Title: Vibrio cholerae VC_1349 – Phosphorelay protein LuxU

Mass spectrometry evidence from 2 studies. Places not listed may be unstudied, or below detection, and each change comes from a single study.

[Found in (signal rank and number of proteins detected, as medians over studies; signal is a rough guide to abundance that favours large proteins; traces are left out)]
• cultured cells | no. 870 of 2200 (1 study)

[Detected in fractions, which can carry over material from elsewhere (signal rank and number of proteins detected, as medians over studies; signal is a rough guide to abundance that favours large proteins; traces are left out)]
• cultured cells, membranes | no. 470 of 1700 (1 study)

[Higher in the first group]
• rpoN knockout vs wild type [Vibrio cholerae cells]: 2.2-fold (n=4)
• luxO knockout vs wild type [Vibrio cholerae cells]: 2.2-fold (n=4)
• hapR complemented vs parent strain [Vibrio cholerae N16961 cells]: 1.8-fold (n=4)

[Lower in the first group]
• luxO and hapR double knockout vs luxO knockout [Vibrio cholerae cells]: 2-fold (n=4)